== SCG2 Secretogranin-2 in Bos taurus ==

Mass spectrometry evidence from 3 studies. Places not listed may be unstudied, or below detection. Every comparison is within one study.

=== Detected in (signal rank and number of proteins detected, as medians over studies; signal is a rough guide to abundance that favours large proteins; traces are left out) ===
- anterior pituitary  rank 5 of 3800 (1 study)
- arcuate nucleus  rank 41 of 4300 (1 study)
- vitreous humor  rank 150 of 1200 (1 study)

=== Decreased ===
- high plane of nutrition vs moderate plane of nutrition, in anterior pituitary gland of 21-week-old Angus heifer calves: 1.5x (n=12)